Title: p21-activated protein kinase-interacting protein 1 (PAK1IP1), Homo sapiens (entries 1 to 294 of 589)

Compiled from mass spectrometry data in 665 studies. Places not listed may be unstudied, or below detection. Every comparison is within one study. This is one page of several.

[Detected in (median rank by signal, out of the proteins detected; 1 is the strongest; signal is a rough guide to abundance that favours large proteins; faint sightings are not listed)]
- D283 Med cells [#970 of 9600 (1 study)]
- osteosarcoma cells [#890 of 7100 (1 study)]
- SNU-C5 cells (Homo sapiens with Escherichia coli) [#1100 of 9100 (1 study)]
- glioma stem cells [#940 of 7000 (3 studies, 790 to 3300)]
- SK-BR-3 cells [#880 of 5600 (1 study)]
- SNU-C5 cells [#1100 of 8000 (1 study)]
- soleus muscle [#1000 of 5800 (1 study)]
- giant cell tumor of bone cells [#1100 of 7000 (1 study)]
- A375R cells [#1000 of 5600 (1 study)]
- SK-MEL-147 cells [#1200 of 8000 (1 study)]
- AML cells [#1100 of 6000 (3 studies, 600 to 2800)]
- fibroblasts (Homo sapiens with Human betaherpesvirus 5) [#1200 of 6900 (1 study)]
- CHP-212 cells [#660 of 1900 (1 study)]
- OMM2.3 cells [#880 of 3300 (1 study)]
- MDA-MB-468 cells [#1300 of 6700 (3 studies, 880 to 1500)]
- NALM-6 cells [#1400 of 8100 (1 study)]
- TIG-3 cells [#1300 of 6700 (1 study)]
- NCI-H1568 cells [#1300 of 7200 (1 study)]
- imBMEP-A cells [#940 of 3500 (1 study)]
- 1BR3-hTERT cells [#1400 of 7400 (1 study)]
- Flp-In T-REx 293 cells [#1500 of 8300 (1 study)]
- JJN-3 cells [#1500 of 8400 (1 study)]
- 293T cells (Homo sapiens with Severe acute respiratory syndrome coronavirus 2) [#1400 of 7600 (1 study)]
- SK-HEP-1 cells [#980 of 3600 (1 study)]
- HL-60 cells [#1200 of 5400 (5 studies, 1000 to 2300)]
- A431 cells [#1500 of 8000 (2 studies, 1200 to 1800)]
- BE(2)-C cells [#1500 of 7400 (1 study)]
- trophectoderm-like cells [#1600 of 8600 (1 study)]
- SK-MEL-2 cells [#1400 of 6600 (1 study)]
- OV231 cells [#1500 of 7200 (1 study)]
- placenta barrier model [#1500 of 7000 (1 study)]
- GP2d cells [#1400 of 6200 (1 study)]
- MEL202 R625G-DEG cells [#1600 of 7900 (1 study)]
- N/TERT-1 keratinocytes [#1500 of 6900 (1 study)]
- BLM cells [#1600 of 7700 (1 study)]
- HFFF-TERT fibroblasts (Homo sapiens with human cytomegalovirus) [#1400 of 5800 (1 study)]
- NCI-H23 cells [#1400 of 5400 (2 studies, 1300 to 1500)]
- KYSE-270 cells [#1700 of 8300 (1 study)]
- bone marrow mesenchymal stem cells [#1600 of 7100 (1 study)]
- K029A cells [#1500 of 6600 (1 study)]
- MEG-01 cells [#1600 of 7300 (2 studies, 920 to 2400)]
- LS180 cells [#2000 of 11000 (1 study)]
- proximal tubular epithelial cells [#1500 of 6400 (1 study)]
- tumor pericytes [#1500 of 5600 (1 study)]
- Hep3B2.1-7 cells [#1600 of 6600 (1 study)]
- KCNR cells [#1900 of 8700 (1 study)]
- JHOC-5 cells [#1700 of 6900 (2 studies, 1700 to 1800)]
- blastocyst [#1600 of 5800 (1 study)]
- SW620 cells [#1700 of 6800 (3 studies, 1700 to 1800)]
- embryonic stem cells [#1800 of 7200 (5 studies, 1300 to 3000)]
- SUM159PT cells [#1600 of 5600 (5 studies, 1500 to 3200)]
- BT-20 cells [#1900 of 8100 (1 study)]
- Caco-2 cells [#1800 of 6800 (3 studies, 590 to 1800)]
- ES-2 cells [#1500 of 4800 (1 study)]
- urothelial tumoroids [#1400 of 3800 (1 study)]
- OV81.2 cells [#1900 of 7200 (1 study)]
- H460 cells [#1500 of 4800 (2 studies, 1300 to 1700)]
- NCI-H1975 cells [#2000 of 7900 (1 study)]
- K562 cells [#1700 of 6200 (19 studies, middle half 1400 to 2000)]
- H441 cells [#1900 of 7600 (3 studies, 1700 to 3000)]
- HEK293 Flp-In cells [#2000 of 8400 (1 study)]
- Huh7 xenograft tumor (Homo sapiens with Mus musculus) [#1500 of 4400 (1 study)]
- Huh7 cells (Homo sapiens with Severe acute respiratory syndrome coronavirus 2) [#1700 of 5900 (2 studies, 1200 to 2200)]
- Flp-In 293 cells [#2000 of 7700 (1 study)]
- iPSC-derived cardiomyocytes [#2100 of 8600 (2 studies, 1300 to 2900)]
- cultured cancer cells [#2100 of 8300 (1 study)]
- NCI-H929 cells [#2100 of 8500 (1 study)]
- SW480 and SW620 cells [#1400 of 3700 (1 study)]
- endothelial colony forming cells [#2100 of 8300 (1 study)]
- UM-UC-3 cells [#1500 of 4100 (2 studies, 970 to 2000)]
- SNU-423 cells [#1900 of 6600 (1 study)]
- UPMM2 cells [#1300 of 3000 (1 study)]
- HD-MB03 cells [#1500 of 4300 (2 studies, 1400 to 1700)]
- 293T cells [#1700 of 5400 (2 studies, 1400 to 2000)]
- KG-1 cells [#1900 of 6000 (1 study)]
- HLE-B3 cells [#1600 of 4600 (1 study)]
- SH-SY5Y cells [#2200 of 8000 (10 studies, middle half 1700 to 2900)]
- SF188 cells [#1300 of 2800 (1 study)]
- Huh7 cells (Homo sapiens with MERS coronavirus) [#2000 of 6900 (1 study)]
- LP-1 cells [#2200 of 8100 (1 study)]
- MIA PaCa-2 cells [#1900 of 6100 (9 studies, middle half 1600 to 2100)]
- Huh7 cells (Homo sapiens with SARS coronavirus) [#2000 of 6500 (1 study)]
- THP-1 macrophages (Homo sapiens with Vaccinia virus) [#2100 of 7200 (1 study)]
- Huh7 cells [#2100 of 7400 (9 studies, middle half 1500 to 3500)]
- T-ALL cells [#2200 of 7500 (1 study)]
- iPS cells [#2000 of 6700 (2 studies, 2000 to 2100)]
- LNCaP AI cells [#2100 of 6700 (1 study)]
- Caco-2 cells (Homo sapiens with Severe acute respiratory syndrome coronavirus 2) [#1800 of 4900 (3 studies, 570 to 3000)]
- fibroblasts (Homo sapiens with human cytomegalovirus) [#2100 of 6600 (1 study)]
- embryoid bodies [#2200 of 7200 (1 study)]
- colorectal tumor [#2300 of 8000 (2 studies, 1900 to 2700)]
- MDA-MB-231-LM2 cells [#1900 of 5600 (1 study)]
- gastric cancer cell lines [#2200 of 7500 (1 study)]
- HPNE cells [#1800 of 4900 (1 study)]
- RC-K8 cells [#2300 of 7800 (1 study)]
- SCaBER cells [#1900 of 5400 (1 study)]
- MCF10A cells [#2200 of 7200 (5 studies, 1300 to 3500)]
- HFFF-TERT fibroblasts (Homo sapiens with Human betaherpesvirus 5) [#2200 of 7000 (2 studies, 2100 to 2200)]
- SEM cells [#2400 of 8100 (1 study)]
- Merkel cell carcinoma xenograft tumor (Homo sapiens with Mus musculus) [#2700 of 11000 (1 study)]
- HT-1080 cells [#1900 of 5000 (5 studies, 1400 to 3300)]
- SK-N-BE(2) cells (Homo sapiens with Human alphaherpesvirus 3) [#2000 of 5600 (1 study)]
- DAOY cells [#2000 of 5900 (2 studies, 1200 to 2800)]
- iPSC-derived cardiac cells [#2200 of 6800 (1 study)]
- HCCLM3 cells [#2000 of 5800 (1 study)]
- 451Lu cells [#1700 of 4000 (1 study)]
- AGS cells [#1900 of 5300 (3 studies, 1700 to 2200)]
- pluripotent stem cells [#2000 of 5600 (1 study)]
- HK-2 cells [#1800 of 4600 (2 studies, 1700 to 1900)]
- Jurkat cells [#2200 of 6800 (9 studies, middle half 2000 to 2900)]
- MOLM-13 cells [#2300 of 7600 (2 studies, 1900 to 2700)]
- cultured breast cell line [#2200 of 6900 (1 study)]
- kidney tubular epithelial cells [#2600 of 9200 (1 study)]
- HMy2.C1R cells [#2400 of 7700 (1 study)]
- OVCAR-8 cells [#2200 of 6300 (2 studies, 1600 to 2700)]
- LS174T cells [#2100 of 6000 (1 study)]
- neuroblastoma cells [#1700 of 3800 (1 study)]
- urothelial tumor cells [#1700 of 3700 (1 study)]
- colon cancer cells [#2100 of 6100 (1 study)]
- THP-1 macrophages [#2000 of 5600 (3 studies, 1200 to 2300)]
- LM2 cells [#2300 of 7400 (1 study)]
- U-87 MG cells [#2400 of 7900 (2 studies, 1500 to 3300)]
- HAP1 cells [#2300 of 7100 (10 studies, middle half 2000 to 2500)]
- A375 cells [#2100 of 6000 (12 studies, middle half 1800 to 2400)]
- OPM-2 cells [#2500 of 8100 (1 study)]
- PSN1 cells [#2600 of 8900 (1 study)]
- LUHMES cells [#1900 of 4700 (2 studies, 1400 to 2400)]
- iPSC-derived neurons [#2300 of 6900 (5 studies, 830 to 5400)]
- T-REx-293 cells [#2300 of 7100 (2 studies, 2200 to 2500)]
- OVSAHO cells [#2000 of 5000 (1 study)]
- C3A cells [#1600 of 3400 (1 study)]
- CD4+ T cells [#2400 of 7700 (2 studies, 930 to 4000)]
- 1321N1 cells [#2900 of 11000 (1 study)]
- HepG2 cells [#2200 of 6400 (18 studies, middle half 1600 to 2400)]
- MelJuSo cells [#2000 of 5000 (2 studies, 1600 to 2400)]
- PEO1 cells [#2200 of 6300 (1 study)]
- ME-1 cells [#2100 of 5800 (1 study)]
- HMC3 cells [#2600 of 8100 (2 studies, 2200 to 2900)]
- PL-21 cells [#2200 of 5700 (1 study)]
- Mast97 cells [#2700 of 8700 (1 study)]
- UT-7 cells [#2200 of 5900 (1 study)]
- LNCaP cells [#2300 of 6300 (5 studies, 1900 to 2800)]
- A549 cells (Homo sapiens with Severe acute respiratory syndrome coronavirus 2) [#2200 of 6000 (2 studies, 2000 to 2400)]
- NB4 cells [#2200 of 6000 (1 study)]
- ARPE-19 cells [#2300 of 6600 (2 studies, 2200 to 2400)]
- MOLT-4 cells [#2200 of 6100 (1 study)]
- U251 cells [#2300 of 6600 (2 studies, 1900 to 2800)]
- U1 cells (Homo sapiens with Human immunodeficiency virus 1) [#2300 of 6400 (1 study)]
- fibroblasts [#2500 of 7300 (3 studies, 2000 to 3200)]
- bladder cancer cell lines [#2000 of 4900 (1 study)]
- IGROV1 cells [#2100 of 5200 (1 study)]
- NCI-H2030 cells [#2200 of 5600 (2 studies, 2000 to 2400)]
- HFFF2 cells (Homo sapiens with Human betaherpesvirus 5) [#2400 of 6800 (1 study)]
- induced pluripotent stem cells [#2600 of 7700 (15 studies, middle half 2100 to 2800)]
- HEK293 cells [#2500 of 7100 (32 studies, middle half 2200 to 3000)]
- iPSC-derived dopaminergic neurons [#2700 of 8800 (1 study)]
- KBM-7 cells [#2600 of 7500 (1 study)]
- SW1463 cells [#2700 of 8600 (1 study)]
- RPMI-8226 cells [#2300 of 6200 (2 studies, 2200 to 2400)]
- ovarian clear cell carcinoma cells [#2300 of 6100 (1 study)]
- pancreatic cancer cells [#2400 of 6300 (3 studies, 1600 to 2900)]
- SW480 cells [#2500 of 6900 (7 studies, 2000 to 3800)]
- RKO cells [#2300 of 5900 (7 studies, 1600 to 2800)]
- HCT116 cells [#2300 of 5800 (25 studies, middle half 1900 to 2700)]
- OVCAR-3 cells [#2800 of 8700 (2 studies, 2300 to 3200)]
- A2780 cells [#2600 of 7300 (3 studies, 2000 to 3200)]
- CD4+CCR6+ T cells [#2100 of 5000 (1 study)]
- KM12 cells [#2200 of 5500 (2 studies, 1700 to 2700)]
- NCI-H660 cells [#2900 of 9500 (1 study)]
- osteoblasts [#2500 of 7100 (1 study)]
- HaCaT cells (Homo sapiens with Human alphaherpesvirus 1) [#2300 of 5800 (1 study)]
- Hs 578T cells [#2300 of 5600 (2 studies, 2000 to 2500)]
- iPSC-derived endothelial cells [#2500 of 6700 (1 study)]
- prostate tumor orthograft (Homo sapiens with Mus musculus) [#1600 of 3000 (1 study)]
- SK-N-BE(2)-C cells [#2100 of 4700 (1 study)]
- VL-17A cells [#2400 of 6100 (1 study)]
- A549 cells (Homo sapiens with Influenza A virus) [#2600 of 7100 (4 studies, 1700 to 3400)]
- T2 cells [#2100 of 4700 (1 study)]
- mesangial cells [#2500 of 6800 (1 study)]
- DU145 cells [#2400 of 6200 (2 studies, 2200 to 2700)]
- JeKo-1 cells [#2300 of 5500 (1 study)]
- stem cell-derived cerebral organoids [#2300 of 5600 (1 study)]
- MM6 cells [#2400 of 5900 (1 study)]
- Calu-3 cells (Homo sapiens with Severe acute respiratory syndrome coronavirus 2) [#2700 of 7400 (4 studies, 1800 to 4300)]
- VM-Cub-1 cells [#1500 of 2400 (1 study)]
- Ishikawa cells [#2600 of 6800 (1 study)]
- LM3 cells [#2300 of 5300 (1 study)]
- hTERT RPE-1 cells [#2800 of 7800 (2 studies, 2000 to 3600)]
- GAMG cells [#2600 of 7000 (2 studies, 2500 to 2800)]
- RCC4 cells [#2500 of 6300 (1 study)]
- SK-N-SH cells (Homo sapiens with Severe acute respiratory syndrome coronavirus 2) [#2200 of 4600 (1 study)]
- T24 cells [#2800 of 7700 (2 studies, 2200 to 3400)]
- OMM2.5 cells [#1800 of 3400 (1 study)]
- PLB-985 cells [#2400 of 5900 (1 study)]
- SD-1 cells [#2400 of 5700 (1 study)]
- KMS-34 cells [#2200 of 4700 (1 study)]
- KG-1a cells [#2500 of 6000 (1 study)]
- valve interstitial cells [#2800 of 7600 (1 study)]
- HSMM-C3 cells [#2100 of 4100 (1 study)]
- A673 cells [#2500 of 5900 (2 studies, 1200 to 3700)]
- BT-549 cells [#2700 of 7000 (3 studies, 2000 to 3100)]
- KM12SM cells [#2600 of 6700 (1 study)]
- HT-29 cells [#2800 of 7500 (5 studies, 1500 to 3300)]
- U937 cells [#2500 of 5800 (5 studies, 1500 to 3100)]
- colorectal cancer organoids [#2600 of 6200 (1 study)]
- SKM-1 cells [#2500 of 6000 (1 study)]
- CHME3 cells [#2000 of 3800 (1 study)]
- lentoid bodies [#3100 of 8700 (1 study)]
- EOL-1 cells [#2500 of 5900 (1 study)]
- MCF-7 cells [#2700 of 6700 (16 studies, middle half 2100 to 3600)]
- OKF6/TERT1 cells [#2100 of 4100 (1 study)]
- HFFF-TERT fibroblasts (Homo sapiens with Vaccinia virus) [#2800 of 6900 (2 studies, 2700 to 2800)]
- BT-474 cells [#2900 of 7700 (2 studies, 2200 to 3600)]
- olfactory neuroepithelial cells [#1800 of 2900 (1 study)]
- HaCaT cells [#2800 of 7100 (4 studies, 2300 to 3800)]
- exocrine pancreas [#2800 of 6700 (1 study)]
- H1944 cells [#1700 of 2700 (1 study)]
- 22Rv1 cells [#2700 of 6300 (4 studies, 2000 to 3100)]
- MAST109 cells [#3200 of 8700 (1 study)]
- THP-1 cells [#2500 of 5600 (12 studies, middle half 2000 to 3400)]
- PC-3 cells [#2800 of 6600 (8 studies, middle half 2400 to 3200)]
- HK-2 cells (Homo sapiens with Severe acute respiratory syndrome coronavirus 2) [#2200 of 4300 (1 study)]
- U2OS cells [#2800 of 6700 (11 studies, middle half 2000 to 3700)]
- HFFF-TERT fibroblasts [#2800 of 6900 (2 studies)]
- HEK293T cells [#2600 of 5700 (24 studies, middle half 1600 to 2900)]
- SK-MEL-28 cells [#2900 of 7000 (2 studies, 2100 to 3700)]
- Panc-1 cells [#2800 of 6600 (5 studies, 950 to 3700)]
- cervical squamous cell carcinoma cells [#2700 of 6300 (1 study)]
- MM.1S cells [#2600 of 5900 (7 studies, 1300 to 3100)]
- Calu-3 cells [#3000 of 7400 (2 studies, 1600 to 4300)]
- IMR-32 cells [#1900 of 3200 (1 study)]
- patient-derived tumoroids [#2800 of 6600 (1 study)]
- Ramos cells [#2600 of 5500 (4 studies, 2100 to 3700)]
- CuFi-5 cells [#2100 of 3700 (1 study)]
- A1847 cells [#2300 of 4400 (1 study)]
- HSC-6 cells [#2000 of 3200 (1 study)]
- AsPC-1 cells [#2900 of 6700 (1 study)]
- WaGa cells (Homo sapiens with Merkel cell polyomavirus) [#2300 of 4200 (1 study)]
- iPSC-derived neural cells [#3200 of 8300 (1 study)]
- naive T cells [#2600 of 5400 (1 study)]
- midbrain organoids [#2800 of 6300 (1 study)]
- MV4-11 cells [#2900 of 6700 (5 studies, 2200 to 3700)]
- meibomian gland carcinoma cells [#2200 of 3800 (1 study)]
- AC16 cells (Homo sapiens with Severe acute respiratory syndrome coronavirus 2) [#2400 of 4400 (1 study)]
- cancer cell lines [#3000 of 6900 (2 studies, 2300 to 3700)]
- acute myeloid leukemia cells [#2300 of 4300 (1 study)]
- iPSC-derived neuronal cells [#3100 of 7600 (1 study)]
- LPS141 cells [#2900 of 6600 (1 study)]
- PC-3 and PC-3M cells [#1800 of 2600 (1 study)]
- OCI-AML2 cells [#2400 of 4400 (2 studies, 1600 to 3100)]
- NIH:OVCAR-3 cells [#2500 of 4900 (1 study)]
- EBC-1 cells [#3000 of 7100 (1 study)]
- COR-L24 cells [#3300 of 8500 (1 study)]
- Mono-Mac-6 cells [#2800 of 6000 (1 study)]
- HUVEC [#3100 of 7500 (4 studies, 2500 to 4300)]
- WM239A cells [#3100 of 7200 (1 study)]
- OCI-AML5 cells [#2800 of 5900 (1 study)]
- A549 cells (Homo sapiens with Human adenovirus C serotype 5) [#2700 of 5600 (1 study)]
- PeTa cells [#2200 of 3700 (1 study)]
- liver metastasis [#3000 of 7000 (1 study)]
- peripheral blood leukemia cells [#2700 of 5600 (3 studies, 2300 to 3200)]
- A549 cells [#2900 of 6500 (21 studies, middle half 2600 to 3500)]
- KM12L4a cells [#2700 of 5600 (1 study)]
- low-grade serous ovarian cancer cells [#2100 of 3400 (1 study)]
- DLD-1 cells [#3200 of 7800 (4 studies, 2800 to 3700)]
- umbilical vein endothelial cells [#2800 of 5900 (3 studies, 2800 to 3600)]
- A549 cells (Homo sapiens with Simian adenovirus Y25 with Severe acute respiratory syndrome coronavirus 2) [#3000 of 6400 (1 study)]
- leukemic stem/progenitor cells [#3300 of 7800 (1 study)]
- CD8+ CAR-T cells [#3000 of 6400 (1 study)]
- TEX cells [#3100 of 6800 (1 study)]
- foreskin fibroblasts [#3200 of 7200 (1 study)]
- ML-2 cells [#2800 of 5800 (1 study)]
- melanoma [#3200 of 7400 (2 studies, 2900 to 3500)]
- HFFF2 cells [#3100 of 6700 (1 study)]
- MCF7 and T47D cells [#3200 of 7400 (1 study)]
- HEL92.1.7 cells [#2900 of 5800 (1 study)]
- limbal epithelial stem cells [#2400 of 4100 (1 study)]
- OE33 cells [#2800 of 5500 (1 study)]
- iPSC-derived astrocytes (Homo sapiens with JC polyomavirus) [#3300 of 7600 (1 study)]
- MDA-MB-231 cells [#3000 of 6400 (13 studies, middle half 2100 to 3700)]
- fibroblasts (Homo sapiens with Murine respirovirus) [#3200 of 7300 (1 study)]
- HEL cells [#2800 of 5500 (1 study)]
- iPSC-derived microglia [#3100 of 6700 (2 studies)]
- HPAF-II cells [#2700 of 4900 (1 study)]
- mobilized peripheral blood CD34+ cells [#3500 of 8300 (1 study)]
- CD4+ CAR-T cells [#2700 of 5100 (1 study)]
- N/TERT keratinocytes [#2600 of 4700 (1 study)]
- T cells [#2600 of 4700 (2 studies, 1700 to 3500)]
- differentiated neural progenitor cells [#2900 of 5900 (1 study)]
- A549-ACE2 cells [#2900 of 5700 (3 studies, 2300 to 3700)]
- skin tumor [#3100 of 6500 (1 study)]
- SCC13 cells [#2500 of 4400 (1 study)]
- SET-2 cells [#3000 of 5900 (1 study)]
- A549-ACE2 cells (Homo sapiens with Severe acute respiratory syndrome coronavirus 2) [#2900 of 5700 (3 studies, 2100 to 3800)]